Title: Saccharomyces cerevisiae Dolichyldiphosphatase (CAX4)

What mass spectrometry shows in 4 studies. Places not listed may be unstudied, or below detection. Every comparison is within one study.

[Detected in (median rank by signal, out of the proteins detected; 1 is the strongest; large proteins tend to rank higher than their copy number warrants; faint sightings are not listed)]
cultured cells — rank 2200 of 3600 (2 studies, 2100 to 2300)

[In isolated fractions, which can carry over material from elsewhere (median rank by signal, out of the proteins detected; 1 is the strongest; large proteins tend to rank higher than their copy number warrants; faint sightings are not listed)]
cultured cells, insoluble fraction — rank 910 of 3200 (1 study)

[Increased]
2 h recovery vs YPE growth, wild type — Saccharomyces cerevisiae cells — 1.6x (n=3)